Protein content of hippocampus from naive control rats (1 to 571 of 8001)

Hippocampi were dissected from untreated rats (Rattus norvegicus) that served as the baseline group in a study of pilocarpine-induced chronic epilepsy, including animals whose seizures resist drug treatment. Pilocarpine is a muscarinic agonist that triggers status epilepticus, after which rats develop spontaneous recurrent seizures. Whole tissue was digested with trypsin and proteins were measured by label-free data-independent acquisition mass spectrometry.

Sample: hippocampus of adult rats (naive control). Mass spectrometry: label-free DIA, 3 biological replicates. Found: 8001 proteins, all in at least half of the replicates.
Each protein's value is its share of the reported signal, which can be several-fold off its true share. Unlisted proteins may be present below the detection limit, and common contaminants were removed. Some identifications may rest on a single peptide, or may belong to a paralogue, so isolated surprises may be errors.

Tuba1c: 1.9%; Actb: 1.2%; Plp1: 1.1%; Gapdh: 0.94%; Atp1b1: 0.77%; Tubb2a: 0.74%; Atp1a3: 0.66%; Calm3: 0.6%; Ywhae: 0.58%; Tuba4a: 0.5%; Mbp: 0.5%; Ywhaz: 0.48%; Gnao1: 0.46%; Atp5f1b: 0.46%; Aldoa: 0.45%; H2ax: 0.43%; Thy1: 0.42%; Dpysl2: 0.42%; H2bc1: 0.41%; Basp1: 0.41%; Slc25a4: 0.39%; Camk2a: 0.38%; Tubb4b: 0.38%; Atp5a1: 0.35%; Tubb3: 0.33%.
Ppia: 0.33%; Eef1a2: 0.32%; Ckb: 0.32%; Pkm: 0.31%; Tubb5: 0.31%; Uchl1: 0.3%; Hspa2: 0.29%; Eno1: 0.29%; Atp1a1: 0.28%; Cox4i1: 0.28%; Stxbp1: 0.27%; Aldoc: 0.27%; Mdh1: 0.27%; Tuba8: 0.26%; Hspa8: 0.26%; H4c2: 0.25%; Snca: 0.25%; Ldhb: 0.25%; Cs: 0.24%; Hk1: 0.24%; Cox5b: 0.24%; Hspa5: 0.23%; Tpi1: 0.22%; Gnb2: 0.22%; Cnp: 0.22%.
Mdh2: 0.22%; Actg2: 0.22%; H1-4: 0.21%; Cfl1: 0.21%; Syp: 0.21%; Gap43: 0.21%; Tmpo: 0.21%; Cltc: 0.21%; Ndufa4: 0.21%; Syn2: 0.2%; H3-3b: 0.2%; Syt1: 0.2%; Slc17a7: 0.2%; Sncb: 0.2%; Ywhag: 0.2%; Slc1a2: 0.2%; Atp6v1a: 0.2%; Ckmt1: 0.2%; Rab33b: 0.2%; Atp6v0d1: 0.2%; Got2: 0.19%; Syn1: 0.19%; Ncald: 0.19%; Dnm3: 0.19%; Ldha: 0.19%.
Hsp90aa1: 0.19%; Aco2: 0.19%; Nsf: 0.19%; Sod1: 0.19%; Cycs: 0.19%; Hba1: 0.19%; Pgam1: 0.19%; Eno2: 0.18%; Dnm1: 0.18%; Hsp90ab1: 0.18%; Gpm6a: 0.18%; Atp5me: 0.18%; Ywhah: 0.18%; Uqcrfs1: 0.18%; Cox5a: 0.18%; Mt-co2: 0.18%; Arf5: 0.17%; Cox6c2: 0.17%; Vamp2: 0.17%; Got1: 0.17%; Vdac3: 0.17%; Atp6v1b2: 0.17%; Septin7: 0.17%; Map6: 0.16%; Cyc1: 0.16%.
Gpi: 0.16%; Rac1: 0.16%; Glul: 0.16%; Prdx5: 0.16%; Dynll2: 0.16%; Pals2: 0.16%; AC098459.1: 0.15%; Map1lc3a: 0.15%; Nme2: 0.15%; Snap25: 0.15%; Tubb4a: 0.15%; Gdi1: 0.15%; Hspd1: 0.15%; Nup85: 0.15%; Atp1a2: 0.15%; Ywhab: 0.15%; Vdac1: 0.15%; Crmp1: 0.14%; Marcks: 0.14%; Atp5pd: 0.14%; Ndrg2: 0.14%; Sh3gl2: 0.14%; Arf2: 0.14%; Cox6b1: 0.14%; Atp5po: 0.14%.
Efl1: 0.14%; Dbi: 0.13%; Vdac2: 0.13%; Pgk1: 0.13%; Ppp3ca: 0.13%; Uqcrc2: 0.13%; Vsnl1: 0.13%; Hint1: 0.13%; Stx1a: 0.13%; Dld: 0.13%; Hspe1: 0.13%; Ncam1: 0.13%; Pfn2: 0.13%; Nefm: 0.13%; Atp5f1d: 0.13%; Mapt: 0.13%; Sptan1: 0.13%; Stx1b: 0.13%; Atp5f1c: 0.13%; Rtn3: 0.13%; Calr: 0.12%; Fkbp1a: 0.12%; Lmtk2: 0.12%; Dlat: 0.12%; Tmsb4x: 0.12%.
Ap2b1: 0.12%; ENSRNOG00000068034: 0.12%; Rab3a: 0.12%; Mif: 0.12%; Map2: 0.12%; Gstm1: 0.12%; Syngr1: 0.12%; Park7: 0.12%; Rtn1: 0.11%; Pdhb: 0.11%; Uqcrq: 0.11%; Sv2a: 0.11%; Slc25a5: 0.11%; Dlg4: 0.11%; Septin11: 0.11%; Idh3a: 0.11%; Septin5: 0.11%; Pebp1: 0.11%; Atp6v0a1: 0.11%; Ak1: 0.11%; Cntn1: 0.11%; Ina: 0.11%; Slc25a12: 0.11%; Snap91: 0.11%; Prdx6: 0.11%.
Atp6v1e1: 0.11%; Uqcrc1: 0.11%; Map2k1: 0.1%; Nptn: 0.1%; Nipsnap1: 0.1%; Mt-atp8: 0.1%; Prdx2: 0.1%; Slc25a18: 0.1%; Cend1: 0.1%; Gng2: 0.099%; Sptbn1: 0.099%; Gfap: 0.097%; Glud1: 0.097%; Hnrnpa2b1: 0.097%; Gnai2: 0.096%; Cox7c: 0.096%; Pdha1: 0.095%; Nefl: 0.095%; Cox7a2: 0.095%; Pacsin1: 0.094%; Sptbn2: 0.094%; Stmn1: 0.094%; Slc1a3: 0.093%; Ca2: 0.093%; Eef1a1: 0.092%.
Atp1b2: 0.092%; Atp2b2: 0.092%; Capzb: 0.091%; Ywhaq: 0.09%; Slc25a11: 0.09%; Atp5mk: 0.089%; Pfn1: 0.089%; Septin6: 0.087%; Pygb: 0.087%; Atp5pb: 0.087%; Atp6v1f: 0.085%; Ppp3r1: 0.084%; Sod2: 0.083%; Atp5pf: 0.083%; Ube2n: 0.083%; Sirpa: 0.083%; Bcan: 0.082%; Mapk1: 0.082%; Sbf1: 0.081%; Uqcrb: 0.081%; Wdr1: 0.08%; Arhgdia: 0.08%; Atp2b1: 0.079%; Ppp1r1a: 0.079%; Ap2s1: 0.079%.
Dynll1: 0.078%; Lrp1: 0.078%; Hsp90b1: 0.078%; Usp9x: 0.078%; Ruvbl1: 0.078%; Ndufs1: 0.078%; Irgm: 0.077%; Dlst: 0.077%; Cct8: 0.076%; Ppp2r1a: 0.076%; Gsta6: 0.076%; Tppp: 0.076%; Napb: 0.075%; Vcp: 0.075%; S100b: 0.075%; Cisd1: 0.074%; Tubb2b: 0.074%; Atp5if1: 0.074%; Map1a: 0.074%; Slc25a22: 0.073%; Rab5a: 0.072%; Gja1: 0.072%; Atp2a2: 0.072%; Gpm6b: 0.072%; Ap2a2: 0.072%.
Amph: 0.072%; Pnn: 0.072%; Ogdh: 0.071%; Pfkm: 0.07%; Idh3B: 0.07%; Abat: 0.07%; Rab3d: 0.07%; Atp6v1c1: 0.069%; Capza2: 0.069%; Atp5mpl: 0.069%; Ap2m1: 0.068%; Gda: 0.068%; Eef1b2: 0.068%; Opcml: 0.068%; Txn: 0.068%; Omg: 0.067%; Idh3g: 0.067%; Ap3m2: 0.066%; Qdpr: 0.066%; Phb2: 0.066%; Sv2b: 0.066%; Ndufb1: 0.066%; Nfasc: 0.064%; Scamp5: 0.064%; Camkv: 0.064%.
Vps13c: 0.064%; Napg: 0.064%; Lasp1: 0.064%; Ndufc2: 0.063%; Mapre3: 0.063%; Glo1: 0.063%; Suclg1: 0.063%; Dnajc5: 0.063%; Hnrnpk: 0.063%; Gsta3: 0.063%; Gls: 0.062%; Rpl12: 0.062%; Atp5mg: 0.062%; Cadm3: 0.062%; Ndufa3: 0.062%; rCG_64140: 0.062%; Prdx4: 0.061%; Add2: 0.061%; Dync1h1: 0.061%; Idh2: 0.061%; Fabp3: 0.061%; Ppp1r21: 0.061%; Rhoa: 0.061%; Clta: 0.06%; Tnr: 0.06%.
Tkt: 0.06%; Ndufs2: 0.06%; Sucla2: 0.06%; Cplx2: 0.06%; Rap1a: 0.06%; Sdha: 0.059%; Slc12a5: 0.059%; Arhgef10l: 0.059%; Ntm: 0.059%; Rab11a: 0.059%; Dpysl4: 0.059%; Camk2g: 0.058%; Dpysl5: 0.058%; Ndufs5: 0.058%; Pfkp: 0.058%; Prdx1: 0.058%; Map1b: 0.057%; Ap2a1: 0.057%; Ndufs3: 0.057%; Cd47: 0.057%; Otub1: 0.057%; Cadm2: 0.057%; Sdhb: 0.057%; Pcp4: 0.057%; Actn1: 0.057%.
Rab6b: 0.056%; Rps8: 0.056%; H2ac18: 0.056%; Hspa4: 0.055%; Hbb: 0.055%; Gstm7: 0.055%; Atp2b4: 0.055%; Eif4a2: 0.055%; Hspa12a: 0.054%; Hpca: 0.054%; Tagln3: 0.054%; Psma1: 0.054%; Actn4: 0.054%; Atp6v1h: 0.054%; Tmcc2: 0.054%; Sfxn1: 0.053%; Necap1: 0.053%; Tpm3: 0.053%; Lsamp: 0.053%; Syngap1: 0.053%; Cltb: 0.053%; Ndufs6: 0.053%; Gnai1: 0.053%; Ttyh1: 0.053%; Gsto1: 0.053%.
Pdxp: 0.053%; Ppp2cb: 0.052%; Eif5a: 0.052%; Crym: 0.052%; Tpp2: 0.052%; Ggt7: 0.052%; Gng3: 0.052%; Hspa9: 0.052%; Ubcl1: 0.052%; Ndufs8: 0.052%; Map4: 0.052%; Arpc4: 0.051%; Rpl26: 0.051%; Prdx3: 0.051%; Camk1d: 0.051%; Cox7a2l: 0.051%; Add1: 0.051%; Rab2a: 0.051%; Atp5mf: 0.051%; Phb1: 0.051%; Actr3: 0.051%; Ncdn: 0.051%; Cplx1: 0.051%; Ndufb11: 0.05%; Prl: 0.05%.
Pitpna: 0.05%; Ndufb9: 0.05%; Dbn1: 0.05%; Ndufs4: 0.05%; Sirt2: 0.049%; Pura: 0.049%; Prkar2b: 0.049%; Pdia3: 0.049%; Immt: 0.048%; Prkacb: 0.048%; Pafah1b1: 0.048%; Ndufa2: 0.048%; Acp1: 0.048%; Rala: 0.048%; Skp1: 0.048%; Rap2b: 0.048%; Hpcal1: 0.047%; Nme1: 0.047%; Vapa: 0.047%; Echs1: 0.047%; Acat1: 0.047%; Dlg2: 0.047%; Ube2v1: 0.047%; Camk2d: 0.047%; Dpysl3: 0.046%.
Cldn11: 0.046%; Auh: 0.046%; Gprin1: 0.046%; Timm13: 0.046%; Vim: 0.046%; Fscn1: 0.046%; Lrpap1: 0.046%; Palm: 0.046%; Hnrnpa3: 0.045%; Mog: 0.045%; Slc3a2: 0.045%; Dnm1l: 0.045%; Rps3: 0.045%; Ndufa7: 0.045%; Cap1: 0.045%; Sh3bgrl3: 0.045%; Sfxn3: 0.044%; Ndufv3: 0.044%; Nebl: 0.044%; Add3: 0.044%; Hprt1: 0.044%; Mtpn: 0.044%; Nrcam: 0.044%; Rab7a: 0.044%; Fh: 0.044%.
Slc2a3: 0.044%; Rab8b: 0.044%; Oxct1: 0.044%; Slc6a1: 0.044%; Arpc2: 0.043%; Ndufa6: 0.043%; Rab3c: 0.043%; Maob: 0.043%; Eef1g: 0.043%; Ubc: 0.043%; Abi2: 0.043%; Ahcyl1: 0.043%; Lancl1: 0.043%; Cadps: 0.043%; Ncan: 0.043%; Psat1: 0.043%; Cap2: 0.043%; Atp6v0c: 0.043%; Rps19: 0.042%; Tufm: 0.042%; Prkcg: 0.042%; Tmem151a: 0.042%; Slc8a2: 0.042%; Fgfr1op2: 0.042%; Phyhipl: 0.042%.
Eef2: 0.042%; Lin7a: 0.042%; Gnaq: 0.042%; Igsf8: 0.042%; Uba1: 0.042%; Gna11: 0.042%; Apoe: 0.041%; Pygm: 0.041%; Baiap2: 0.041%; Actr2: 0.041%; Epb41l3: 0.041%; Aldh6a1: 0.041%; Phyhip: 0.041%; Hnrnpd: 0.041%; Pgrmc1: 0.041%; Syngr3: 0.041%; Cyfip2: 0.04%; Cd200: 0.04%; Ndufb5: 0.04%; Efhd2: 0.04%; Phf24: 0.04%; Timm29: 0.04%; Rab1A: 0.04%; Slc25a20: 0.04%; Rap1gds1: 0.04%.
Napa: 0.04%; Gna13: 0.04%; Ptpn1: 0.04%; Maoa: 0.04%; Rpl23a: 0.039%; Pcmt1: 0.039%; Kpnb1: 0.039%; Stip1: 0.039%; Negr1: 0.039%; Ndufa12: 0.039%; Eif5a2: 0.039%; Bin1: 0.039%; Dctn1: 0.039%; Afg2a: 0.039%; Arpc1a: 0.039%; Opalin: 0.039%; Ndufb3: 0.038%; Ndufb8: 0.038%; Usp5: 0.038%; Fgd2: 0.038%; Cst3: 0.038%; Rps20: 0.038%; Gng12: 0.038%; Rpl6: 0.038%; Ndufa13: 0.038%.
Rhob: 0.038%; Rplp2: 0.038%; Coro1a: 0.038%; Uqcr10: 0.038%; Dctn2: 0.037%; Fabp7: 0.037%; Fxyd1: 0.037%; Acot7: 0.037%; Ddah1: 0.037%; Atp5f1e: 0.037%; Slc2a1: 0.037%; Tst: 0.037%; Ptprz1: 0.037%; Cct2: 0.037%; Dpp6: 0.037%; Sh3glb2: 0.037%; Ndufv1: 0.037%; Actr1a: 0.036%; Ube2v2: 0.036%; Cnrip1: 0.036%; Ensa: 0.036%; Bsg: 0.036%; Sccpdh: 0.036%; Dclk1: 0.036%; Septin3: 0.036%.
Mt-co1: 0.036%; Hnrnpc: 0.036%; Kcnj6: 0.036%; Myh10: 0.036%; Mpc2: 0.036%; Myl6bl1: 0.035%; Arpc3: 0.035%; Ndufb10: 0.035%; Srgap2: 0.035%; Rab11b: 0.035%; Txnl1: 0.035%; Hnrnpa1: 0.035%; Cct4: 0.035%; Rogdi: 0.035%; Blvrb: 0.035%; Hras: 0.035%; Hnrnpl: 0.034%; Oscp1: 0.034%; Sri: 0.034%; Gnaz: 0.034%; Nras: 0.034%; Hecw2: 0.034%; Myo5a: 0.034%; Gstm5: 0.034%; Srcin1: 0.034%.
Gphn: 0.034%; Synpr: 0.034%; Rps4x: 0.034%; Septin8: 0.034%; Npepps: 0.034%; Magi1: 0.034%; Ndufb6: 0.034%; Eef1d: 0.034%; G3bp2: 0.033%; Fabp5: 0.033%; Gmfb: 0.033%; Ndufb4: 0.033%; Tomm70: 0.033%; Cct5: 0.033%; Adh5: 0.033%; Akr1a1: 0.033%; Rpl10a: 0.033%; Rps9: 0.033%; Pgm1: 0.033%; Synj1: 0.033%; Dhx9: 0.033%.

Cytoskeletal, glycolytic and mitochondrial proteins sit near the top alongside the myelin proteins Plp1 and Mbp, which reflect the white matter within the hippocampus. Neuronal markers such as the Na+/K+-ATPase alpha-3 subunit, Camk2a, Thy1, Stxbp1 and alpha-synuclein are also highly ranked.